Title: CHLRE_02g095200v5 (ABC transporter domain-containing protein) in Chlamydomonas reinhardtii

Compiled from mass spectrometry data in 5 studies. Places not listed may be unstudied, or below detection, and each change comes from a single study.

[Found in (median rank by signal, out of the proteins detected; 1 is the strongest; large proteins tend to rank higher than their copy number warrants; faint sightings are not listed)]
cultured cells; #3500 of 6200 (4 studies, 2300 to 3700)

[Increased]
CP12 deletion vs wild type, at high CO2 — Chlamydomonas reinhardtii CC-4349 cells grown photoautotrophically — 1.8× (n=6)

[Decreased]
very low CO2 (24 h) vs high CO2, in CP12 deletion mutant — Chlamydomonas reinhardtii CC-4349 cells grown photoautotrophically — 1.8× (n=6)